**mec-5 MEC-5, Caenorhabditis elegans**

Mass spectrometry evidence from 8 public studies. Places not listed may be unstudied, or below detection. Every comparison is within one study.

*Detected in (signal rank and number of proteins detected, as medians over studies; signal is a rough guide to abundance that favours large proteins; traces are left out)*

• whole body  rank 2800 of 5100 (4 studies, 2400 to 3300)
• whole organism  rank 2800 of 4800 (2 studies, 2200 to 3500)
• young adult  rank 3100 of 5400 (1 study)

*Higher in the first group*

• UV-B (60 mJ/cm2, 6 h) vs mock treatment [whole L1 larvae of Caenorhabditis elegans (wild type N2)]: 1.6-fold (n=5)
• UV-B (60 mJ/cm2, 6 h) vs mock treatment [whole L1 larvae of Caenorhabditis elegans lin-52(n771) mutants]: 1.7-fold (n=5)
• day 5 vs day 1 of adulthood, wild type [whole adult C. elegans worms]: 2-fold (n=4)
• day 15 vs day 1 of adulthood, wild type [whole adult C. elegans worms]: 2-fold (n=4)
• adult day 12 vs adult day 2, both control RNAi [whole adult Caenorhabditis elegans worms fed E. coli HT115]: 2-fold (n=5)